Title: Chlorophyll a-b binding protein, chloroplastic (LhcI-2) in Chlamydomonas reinhardtii

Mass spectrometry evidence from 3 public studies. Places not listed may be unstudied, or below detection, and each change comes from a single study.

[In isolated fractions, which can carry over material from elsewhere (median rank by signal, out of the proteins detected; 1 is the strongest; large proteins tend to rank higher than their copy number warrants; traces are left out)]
- cultured cells, thylakoids — rank 59 of 2200 (1 study)
- chloroplasts, thylakoid membranes — rank 30 of 380 (1 study)
- thylakoids, BN-PAGE gel region — rank 240 of 820 (1 study)